**Schizosaccharomyces pombe rpa43 (DNA-directed RNA polymerase I subunit rpa43)**

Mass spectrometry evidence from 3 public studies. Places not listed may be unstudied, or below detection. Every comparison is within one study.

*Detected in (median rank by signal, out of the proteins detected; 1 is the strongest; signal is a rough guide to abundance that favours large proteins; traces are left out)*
- cultured cells — #1400 of 3000 (2 studies, 1300 to 1600)

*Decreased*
- phosphate-free medium for 4 h vs before starvation, in Schizosaccharomyces pombe whole-cell lysates: 1.4×
- phosphate-free medium for 8 h vs before starvation, in Schizosaccharomyces pombe whole-cell lysates: 1.8×
- phosphate-free medium for 12 h vs before starvation, in Schizosaccharomyces pombe whole-cell lysates: 1.6×
- phosphate-free medium for 24 h vs before starvation, in Schizosaccharomyces pombe whole-cell lysates: 1.7×